== (thale cress) hypothetical protein (At3g20680) in Arabidopsis thaliana ==

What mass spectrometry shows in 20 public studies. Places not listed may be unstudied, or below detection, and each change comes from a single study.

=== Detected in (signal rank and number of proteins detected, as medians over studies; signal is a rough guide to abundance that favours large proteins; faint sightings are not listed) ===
  rosette — rank 1500 of 3800 (3 studies, 1500 to 2100)
  leaf — rank 1700 of 3700 (3 studies, 1700 to 2500)
  whole plant — rank 2200 of 4600 (3 studies, 2100 to 2500)
  shoot — rank 2400 of 4800 (2 studies, 2300 to 2500)
  seedling — rank 3000 of 5600 (6 studies, 830 to 4000)

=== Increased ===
  whole seedlings of Arabidopsis thaliana Col-0 grown 3 days in the dark | 72 h white light vs 0 h (etiolated) | 3.7× (n=3)
  whole seedlings of Arabidopsis thaliana Col-0 grown 3 days in the dark | 96 h white light vs 0 h (etiolated) | 4.5× (n=3)

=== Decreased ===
  leaves of mature rosette of Arabidopsis thaliana | ciaf1-1 mutant vs wild type Col-0 | 1.3× (n=2)
  seedlings of Arabidopsis thaliana Col-0 | 150 mM NaCl for 2 days vs untreated, in Col-0 | 2× (n=3)
  seedlings of Arabidopsis thaliana bes1-D mutant | 150 mM NaCl for 2 days vs untreated, in bes1-D | 3.2× (n=3)
  whole Arabidopsis thaliana plants | var1-1 mutant vs wild type, under cold stress at 12 °C | 2.6× (n=3)
  shoots of 14-day-old Arabidopsis thaliana seedlings grown on MS Gelzan plates | proUBQ10::sfGFP-MfnG (OMY-producing) vs wild type | 1.5× (n=3)
  Arabidopsis thaliana Col-0 plants | nitrogen starvation vs control with nitrogen | 7.3× (n=4)
  Arabidopsis thaliana plants | nitrogen starvation vs control with nitrogen, in atg5 knockout | quantified only in atg5 control (n=4)
  Arabidopsis thaliana plants | nitrogen starvation vs control with nitrogen, in atg7 knockout | quantified only in atg7 control (n=4)

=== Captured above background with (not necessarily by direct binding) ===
  streptavidin pull-downs from 7-day-old Arabidopsis thaliana seedlings expressing TurboID-Venus-ROP6 vs streptavidin pull-downs from 7-day-old Arabidopsis thaliana seedlings expressing TurboID-YFP | TurboID-ROP6 pull-down vs TurboID-YFP alone, both IAA-treated | 2.9× (n=3)